Protein content of untreated MDA-MB-468 human breast cancer cells carrying a scrambled control construct [1-356 of 3205]

MDA-MB-468 is a human triple-negative breast cancer cell line. These cells carry a non-targeting (scrambled) control construct and were grown untreated in SILAC medium. Whole-cell lysates were analysed.

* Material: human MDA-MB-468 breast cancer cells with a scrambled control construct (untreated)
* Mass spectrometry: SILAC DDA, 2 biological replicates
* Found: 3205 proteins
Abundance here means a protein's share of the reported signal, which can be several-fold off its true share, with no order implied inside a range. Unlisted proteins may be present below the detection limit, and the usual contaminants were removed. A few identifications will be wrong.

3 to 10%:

| symbol | description |
| --- | --- |
| ACTG1 | Actin, cytoplasmic 2 |

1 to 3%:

| symbol | protein |
| --- | --- |
| EEF1A1/EEF1A1P5 | Elongation factor 1-alpha 1 |
| ENO1 | Alpha-enolase |
| GAPDH | Glyceraldehyde-3-phosphate dehydrogenase |
| H2AC11/H2AC14/H2AJ/… | Histone H2A type 1 |
| H2BC13/H2BC9/H2BC15/… | Histone H2B type 1-L |
| H4C1 | Histone H4 |
| HSP90AB1 | Heat shock protein HSP 90-beta |
| PPIA | Peptidyl-prolyl cis-trans isomerase A |
| TUBA1B/TUBA4A | Tubulin alpha-1B chain |
| TUBB4B | Tubulin beta-4B chain |

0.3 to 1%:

| gene | name |
| --- | --- |
| ACTN4 | Alpha-actinin-4 |
| ANXA2/ANXA2P2 | Annexin A2 |
| ATP5F1B | ATP synthase F(1) complex subunit beta, mitochondrial |
| CALR | Calreticulin |
| CFL1 | Cofilin-1 |
| CLTC | Clathrin heavy chain 1 |
| CSE1L | Exportin-2 |
| EEF2 | Elongation factor 2 |
| FASN | Fatty acid synthase |
| FLNA | Filamin A |
| GPI | Glucose-6-phosphate isomerase |
| H3C15 | Histone H3.2 |
| HMGB1 | High mobility group protein B1 |
| HNRNPA1/HNRNPA1L2/HNRNPA1L3 | Heterogeneous nuclear ribonucleoprotein A1 |
| HNRNPA2B1 | Heterogeneous nuclear ribonucleoproteins A2/B1 |
| HNRNPK | Heterogeneous nuclear ribonucleoprotein K |
| HSP90AA1 | Heat shock protein HSP 90-alpha |
| HSPA1A/HSPA1B | Heat shock 70 kDa protein 1A |
| HSPA5 | Endoplasmic reticulum chaperone BiP |
| HSPA8 | Heat shock cognate 71 kDa protein |
| HSPB1 | Heat shock protein beta-1 |
| HSPD1 | 60 kDa heat shock protein, mitochondrial |
| LDHA | L-lactate dehydrogenase A chain |
| LGALS1 | Galectin-1 |
| LMNA | Prelamin-A/C |
| MSN | Moesin |
| MYH9 | Myosin-9 |
| NCL | Nucleolin |
| NPM1 | Nucleophosmin |
| PFN1 | Profilin-1 |
| PGK1 | Phosphoglycerate kinase 1 |
| PHGDH | D-3-phosphoglycerate dehydrogenase |
| PKM | Pyruvate kinase PKM |
| PRDX1 | Peroxiredoxin-1 |
| SLC25A5 | ADP/ATP translocase 2 |
| TAGLN2 | Transgelin-2 |
| TKT | Transketolase |
| TMSB4X | Thymosin beta-4 |
| TUBB | Tubulin beta chain |
| UBA1 | Ubiquitin-like modifier-activating enzyme 1 |
| YWHAZ | 14-3-3 protein zeta/delta |

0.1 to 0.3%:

| symbol | protein |
| --- | --- |
| AARS1 | Alanine--tRNA ligase, cytoplasmic |
| ACADVL | Very long-chain specific acyl-CoA dehydrogenase, mitochondrial |
| ACTN1 | Alpha-actinin-1 |
| AHNAK | Neuroblast differentiation-associated protein AHNAK |
| ALDOA | Fructose-bisphosphate aldolase A |
| ANXA1 | Annexin A1 |
| ANXA5 | Annexin A5 |
| APEX1 | DNA repair nuclease/redox regulator APEX1 |
| ARF1 | ADP-ribosylation factor 1 |
| ASS1 | Argininosuccinate synthase |
| ATP1A1 | Sodium/potassium-transporting ATPase subunit alpha-1 |
| ATP5F1A | ATP synthase F(1) complex subunit alpha, mitochondrial |
| CACYBP | Calcyclin-binding protein |
| CALM3/CALM2/CALM1 | Calmodulin-3 |
| CANX | Calnexin |
| CAP1 | Adenylyl cyclase-associated protein 1 |
| CCT2 | T-complex protein 1 subunit beta |
| CCT3 | T-complex protein 1 subunit gamma |
| CCT4 | T-complex protein 1 subunit delta |
| CCT5 | T-complex protein 1 subunit epsilon |
| CCT6A | T-complex protein 1 subunit zeta |
| CCT7 | T-complex protein 1 subunit eta |
| CCT8 | T-complex protein 1 subunit theta |
| CDC37 | Hsp90 co-chaperone Cdc37 |
| CLIC1 | Chloride intracellular channel protein 1 |
| CRABP2 | Cellular retinoic acid-binding protein 2 |
| DBI | Acyl-CoA-binding protein |
| DDX17 | Probable ATP-dependent RNA helicase DDX17 |
| DDX39B | Spliceosome RNA helicase DDX39B |
| DHX9 | ATP-dependent RNA helicase A |
| DYNC1H1 | Cytoplasmic dynein 1 heavy chain 1 |
| EEF1D | Elongation factor 1-delta |
| EEF1G | Elongation factor 1-gamma |
| EIF4A1 | Eukaryotic initiation factor 4A-I |
| EIF5A/EIF5AL1 | Eukaryotic translation initiation factor 5A-1 |
| EPPK1 | Epiplakin |
| EPRS1 | Bifunctional glutamate/proline--tRNA ligase |
| FLNB | Filamin-B |
| GANAB | Neutral alpha-glucosidase AB |
| GARS1 | Glycine--tRNA ligase |
| GART | Trifunctional purine biosynthetic protein adenosine-3 |
| GDI2 | Rab GDP dissociation inhibitor beta |
| GMPS | GMP synthase [glutamine-hydrolyzing] |
| GSTP1 | Glutathione S-transferase P |
| HADHA | Trifunctional enzyme subunit alpha, mitochondrial |
| HNRNPA3 | Heterogeneous nuclear ribonucleoprotein A3 |
| HNRNPC | Heterogeneous nuclear ribonucleoproteins C1/C2 |
| HNRNPD | Heterogeneous nuclear ribonucleoprotein D0 |
| HNRNPH1 | Heterogeneous nuclear ribonucleoprotein H |
| HNRNPL | Heterogeneous nuclear ribonucleoprotein L |
| HNRNPM | Heterogeneous nuclear ribonucleoprotein M |
| HNRNPU | Heterogeneous nuclear ribonucleoprotein U |
| HSD17B10 | 3-hydroxyacyl-CoA dehydrogenase type-2 |
| HSP90B1 | Endoplasmin |
| HSPA9 | Stress-70 protein, mitochondrial |
| HSPE1 | 10 kDa heat shock protein, mitochondrial |
| HSPH1 | Heat shock protein 105 kDa |
| HUWE1 | E3 ubiquitin-protein ligase HUWE1 |
| ILF2 | Interleukin enhancer-binding factor 2 |
| ILF3 | Interleukin enhancer-binding factor 3 |
| KPNB1 | Importin subunit beta-1 |
| KRT18 | Keratin, type I cytoskeletal 18 |
| LDHB | L-lactate dehydrogenase B chain |
| LMNB1 | Lamin-B1 |
| LRPPRC | Leucine-rich PPR motif-containing protein, mitochondrial |
| MDH1 | Malate dehydrogenase, cytoplasmic |
| MDH2 | Malate dehydrogenase, mitochondrial |
| MIF | Macrophage migration inhibitory factor |
| NME2 | Nucleoside diphosphate kinase B |
| NONO | Non-POU domain-containing octamer-binding protein |
| P4HB | Protein disulfide-isomerase |
| PA2G4 | Proliferation-associated protein 2G4 |
| PABPC1 | Polyadenylate-binding protein 1 |
| PCBP1 | Poly(rC)-binding protein 1 |
| PCNA | Proliferating cell nuclear antigen |
| PDIA3 | Protein disulfide-isomerase A3 |
| PDIA6 | Protein disulfide-isomerase A6 |
| PEBP1 | Phosphatidylethanolamine-binding protein 1 |
| PGAM1 | Phosphoglycerate mutase 1 |
| PLEC | Plectin |
| PNP | Purine nucleoside phosphorylase |
| PPA1 | Inorganic pyrophosphatase |
| PPIB | Peptidyl-prolyl cis-trans isomerase B |
| PRDX2 | Peroxiredoxin-2 |
| PRDX6 | Peroxiredoxin-6 |
| PRKCSH | Glucosidase 2 subunit beta |
| PRKDC | DNA-dependent protein kinase catalytic subunit |
| PSAP | Prosaposin |
| PSAT1 | Phosphoserine aminotransferase |
| PTBP1 | Polypyrimidine tract-binding protein 1 |
| RACK1 | Small ribosomal subunit protein RACK1 |
| RAN | GTP-binding nuclear protein Ran |
| RPL3 | Large ribosomal subunit protein uL3 |
| RPL4 | Large ribosomal subunit protein uL4 |
| RPL5 | Large ribosomal subunit protein uL18 |
| RPL6 | Large ribosomal subunit protein eL6 |
| RPL7 | Large ribosomal subunit protein uL30 |
| RPLP0 | Large ribosomal subunit protein uL10 |
| RPLP1 | Large ribosomal subunit protein P1 |
| RPLP2 | Large ribosomal subunit protein P2 |
| RPN1 | Dolichyl-diphosphooligosaccharide--protein glycosyltransferase subunit 1 |
| RPS12 | Small ribosomal subunit protein eS12 |
| RPS2 | Small ribosomal subunit protein uS5 |
| RPS3 | Small ribosomal subunit protein uS3 |
| RPS3A | Small ribosomal subunit protein eS1 |
| RPS4X | Small ribosomal subunit protein eS4, X isoform |
| RPS7 | Small ribosomal subunit protein eS7 |
| RPS8 | Small ribosomal subunit protein eS8 |
| RPSA | Small ribosomal subunit protein uS2 |
| S100A11 | Protein S100-A11 |
| SFN | 14-3-3 protein sigma |
| SFPQ | Splicing factor, proline- and glutamine-rich |
| SHMT2 | Serine hydroxymethyltransferase, mitochondrial |
| SND1 | Staphylococcal nuclease domain-containing protein 1 |
| SOD1 | Superoxide dismutase [Cu-Zn] |
| STIP1 | Stress-induced-phosphoprotein 1 |
| STMN1 | Stathmin |
| SYNCRIP | Heterogeneous nuclear ribonucleoprotein Q |
| TALDO1 | Transaldolase |
| TCP1 | T-complex protein 1 subunit alpha |
| TLN1 | Talin-1 |
| TMSB10 | Thymosin beta-10 |
| TPI1 | Triosephosphate isomerase |
| TPM1 | Tropomyosin alpha-1 chain |
| TPM3 | Tropomyosin alpha-3 chain |
| TPT1 | Translationally-controlled tumor protein |
| TRIM28 | Transcription intermediary factor 1-beta |
| TUBB8/TUBB8B | Tubulin beta-8 chain |
| TUFM | Elongation factor Tu, mitochondrial |
| TXN | Thioredoxin |
| VCL | Vinculin |
| VCP | Transitional endoplasmic reticulum ATPase |
| VDAC1 | Non-selective voltage-gated ion channel VDAC1 |
| VDAC2 | Non-selective voltage-gated ion channel VDAC2 |
| XRCC5 | X-ray repair cross-complementing protein 5 |
| YARS1 | Tyrosine--tRNA ligase, cytoplasmic |
| YWHAB | 14-3-3 protein beta/alpha |
| YWHAE | 14-3-3 protein epsilon |
| YWHAQ | 14-3-3 protein theta |

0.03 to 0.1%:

| gene | name |
| --- | --- |
| ACAA2 | 3-ketoacyl-CoA thiolase, mitochondrial |
| ACAT1 | Acetyl-CoA acetyltransferase, mitochondrial |
| ACLY | ATP-citrate synthase |
| ACTR3 | Actin-related protein 3 |
| AHCY | Adenosylhomocysteinase |
| AK2 | Adenylate kinase 2, mitochondrial |
| AKR1B1 | Aldo-keto reductase family 1 member B1 |
| ALDH2 | Aldehyde dehydrogenase, mitochondrial |
| AP2B1 | AP-2 complex subunit beta |
| ARHGDIA | Rho GDP-dissociation inhibitor 1 |
| ATIC | Bifunctional purine biosynthesis protein ATIC |
| ATP6V1A | V-type proton ATPase catalytic subunit A |
| BANF1 | Barrier-to-autointegration factor |
| CAD | Multifunctional protein CAD |
| CAND1 | Cullin-associated NEDD8-dissociated protein 1 |
| CBR1 | Carbonyl reductase [NADPH] 1 |
| CBX3 | Chromobox protein homolog 3 |
| CD59 | CD59 glycoprotein |
| CLIC4 | Chloride intracellular channel protein 4 |
| COPA | Coatomer subunit alpha |
| COTL1 | Coactosin-like protein |
| CS | Citrate synthase, mitochondrial |
| CSTB | Cystatin-B |
| CTSD | Cathepsin D |
| DARS1 | Aspartate--tRNA ligase, cytoplasmic |
| DDX3X | RNA helicase |
| DDX5 | Probable ATP-dependent RNA helicase DDX5 |
| DHX15 | ATP-dependent RNA helicase DHX15 |
| DLD | Dihydrolipoyl dehydrogenase, mitochondrial |
| DPYSL2 | Dihydropyrimidinase-related protein 2 |
| DSP | Desmoplakin |
| ECHS1 | Enoyl-CoA hydratase, mitochondrial |
| EIF2S3/EIF2S3B | Eukaryotic translation initiation factor 2 subunit 3 |
| EIF3A | Eukaryotic translation initiation factor 3 subunit A |
| EIF3B | Eukaryotic translation initiation factor 3 subunit B |
| EIF3I | Eukaryotic translation initiation factor 3 subunit I |
| EIF4G1 | Eukaryotic translation initiation factor 4 gamma 1 |
| ENO2 | Gamma-enolase |
| EZR | Ezrin |
| FH | Fumarate hydratase, mitochondrial |
| FKBP4 | Peptidyl-prolyl cis-trans isomerase FKBP4 |
| FUBP1 | Far upstream element-binding protein 1 |
| FUS | RNA-binding protein FUS |
| G6PD | Glucose-6-phosphate 1-dehydrogenase |
| GNB2 | Guanine nucleotide-binding protein G(I)/G(S)/G(T) subunit beta-2 |
| GOT2 | Aspartate aminotransferase, mitochondrial |
| GSN | Gelsolin |
| GSTM3 | Glutathione S-transferase Mu 3 |
| H1-4 | Histone H1.4 |
| H2BC3/H2BC21/H2BC17/… | Histone H2B type 1-B |
| HADHB | Trifunctional enzyme subunit beta, mitochondrial |
| HDGF | Hepatoma-derived growth factor |
| HINT1 | Adenosine 5'-monophosphoramidase HINT1 |
| HK1 | Hexokinase-1 |
| HMGN2 | Non-histone chromosomal protein HMG-17 |
| HNRNPAB | Heterogeneous nuclear ribonucleoprotein A/B |
| HNRNPF | Heterogeneous nuclear ribonucleoprotein F |
| HNRNPR | Heterogeneous nuclear ribonucleoprotein R |
| HNRNPUL2 | Heterogeneous nuclear ribonucleoprotein U-like protein 2 |
| HSPA4 | Heat shock 70 kDa protein 4 |
| HSPA6 | Heat shock 70 kDa protein 6 |
| HYOU1 | Hypoxia up-regulated protein 1 |
| IARS1 | Isoleucine--tRNA ligase, cytoplasmic |
| IDH1 | Isocitrate dehydrogenase [NADP] cytoplasmic |
| IDH2 | Isocitrate dehydrogenase [NADP], mitochondrial |
| IMMT | MICOS complex subunit MIC60 |
| IPO5 | Importin-5 |
| IQGAP1 | Ras GTPase-activating-like protein IQGAP1 |
| ISYNA1 | Inositol-3-phosphate synthase 1 |
| KARS1 | Lysine--tRNA ligase |
| MARS1 | Methionine--tRNA ligase, cytoplasmic |
| MATR3 | Matrin-3 |
| MTHFD1 | C-1-tetrahydrofolate synthase, cytoplasmic |
| MYL6 | Myosin light polypeptide 6 |
| NAP1L1 | Nucleosome assembly protein 1-like 1 |
| NARS1 | Asparagine--tRNA ligase, cytoplasmic |
| OAT | Ornithine aminotransferase, mitochondrial |
| PAICS | Bifunctional phosphoribosylaminoimidazole carboxylase/phosphoribosylaminoimidazole succinocarboxamide synthetase |
| PARK7 | Parkinson disease protein 7 |
| PARP1 | Poly [ADP-ribose] polymerase 1 |
| PCBP2 | Poly(rC)-binding protein 2 |
| PDIA4 | Protein disulfide-isomerase A4 |
| PFKP | ATP-dependent 6-phosphofructokinase, platelet type |
| PGD | 6-phosphogluconate dehydrogenase, decarboxylating |
| PHB1 | Prohibitin 1 |
| PHB2 | Prohibitin-2 |
| PLS3 | Plastin-3 |
| PPP1CB | Serine/threonine-protein phosphatase PP1-beta catalytic subunit |
| PPP2R1A | Serine/threonine-protein phosphatase 2A 65 kDa regulatory subunit A alpha isoform |
| PRDX3 | Thioredoxin-dependent peroxide reductase, mitochondrial |
| PRDX5 | Peroxiredoxin-5, mitochondrial |
| PSMA1 | Proteasome subunit alpha type-1 |
| PSMA2 | Proteasome subunit alpha type-2 |
| PSMA4 | Proteasome subunit alpha type-4 |
| PSMA5 | Proteasome subunit alpha type-5 |
| PSMA7 | Proteasome subunit alpha type-7 |
| PSMB1 | Proteasome subunit beta type-1 |
| PSMD1 | 26S proteasome non-ATPase regulatory subunit 1 |
| PSMD2 | 26S proteasome non-ATPase regulatory subunit 2 |
| PSME1 | Proteasome activator complex subunit 1 |
| PSME2 | Proteasome activator complex subunit 2 |
| PTGES3 | Prostaglandin E synthase 3 |
| PTMA | Prothymosin alpha |
| QARS1 | Glutamine--tRNA ligase |
| RANBP1 | Ran-specific GTPase-activating protein |
| RARS1 | Arginine--tRNA ligase, cytoplasmic |
| RBBP7 | Histone-binding protein RBBP7 |
| RBMX | RNA-binding motif protein, X chromosome |
| RCC2 | Protein RCC2 |
| RCN1 | Reticulocalbin-1 |
| RHOA | Transforming protein RhoA |
| RPL10 | Large ribosomal subunit protein uL16 |
| RPL11 | Large ribosomal subunit protein uL5 |
| RPL12 | Large ribosomal subunit protein uL11 |
| RPL13 | Large ribosomal subunit protein eL13 |
| RPL15 | Large ribosomal subunit protein eL15 |
| RPL18 | Large ribosomal subunit protein eL18 |
| RPL23 | Large ribosomal subunit protein uL14 |
| RPL23A | Large ribosomal subunit protein uL23 |
| RPL27 | Large ribosomal subunit protein eL27 |
| RPL30 | Large ribosomal subunit protein eL30 |
| RPL32 | Large ribosomal subunit protein eL32 |
| RPL7A | Large ribosomal subunit protein eL8 |
| RPL9 | Large ribosomal subunit protein uL6 |
| RPN2 | Dolichyl-diphosphooligosaccharide--protein glycosyltransferase subunit 2 |
| RPS10 | Small ribosomal subunit protein eS10 |
| RPS11 | Small ribosomal subunit protein uS17 |
| RPS13 | Small ribosomal subunit protein uS15 |
| RPS14 | Small ribosomal subunit protein uS11 |
| RPS15 | Small ribosomal subunit protein uS19 |
| RPS15A | Small ribosomal subunit protein uS8 |
| RPS16 | Small ribosomal subunit protein uS9 |
| RPS17 | Small ribosomal subunit protein eS17 |
| RPS18 | Small ribosomal subunit protein uS13 |
| RPS19 | Small ribosomal subunit protein eS19 |
| RPS20 | Small ribosomal subunit protein uS10 |
| RPS21 | Small ribosomal subunit protein eS21 |
| RPS27A/UBC/UBB | Ubiquitin-ribosomal protein eS31 fusion protein |
| RPS5 | Small ribosomal subunit protein uS7 |
| RPS6 | Small ribosomal subunit protein eS6 |
| RPS9 | Small ribosomal subunit protein uS4 |
| RUVBL1 | RuvB-like 1 |
| S100A10 | Protein S100-A10 |
| S100A4 | Protein S100-A4 |
| S100A6 | Protein S100-A6 |
| SDHA | Succinate dehydrogenase [ubiquinone] flavoprotein subunit, mitochondrial |
| SEPTIN2 | Septin-2 |
| SEPTIN9 | Septin-9 |
| SERBP1 | SERPINE1 mRNA-binding protein 1 |
| SET/SETSIP | Protein SET |
| SF3B1 | Splicing factor 3B subunit 1 |
| SLC25A3 | Solute carrier family 25 member 3 |
| SLC25A6 | ADP/ATP translocase 3 |
| SLC3A2 | Amino acid transporter heavy chain SLC3A2 |
| SPTAN1 | Spectrin alpha chain, non-erythrocytic 1 |
| SRSF3 | Serine/arginine-rich splicing factor 3 |
| SUPT16H | FACT complex subunit SPT16 |
| TARS1 | Threonine--tRNA ligase 1, cytoplasmic |
| USP14 | Ubiquitin carboxyl-terminal hydrolase 14 |
| VARS1 | Valine--tRNA ligase |
| WARS1 | Tryptophan--tRNA ligase, cytoplasmic |
| WDR1 | WD repeat-containing protein 1 |
| XPO1 | Exportin-1 |
| XRCC6 | X-ray repair cross-complementing protein 6 |
| YBX1 | Y-box-binding protein 1 |

Cytoskeletal proteins, glycolytic enzymes, histones, chaperones and translation factors lead the list, as expected for a proliferating epithelial line. The serine synthesis enzyme PHGDH ranks unusually high, in keeping with the known PHGDH gene amplification in MDA-MB-468 cells.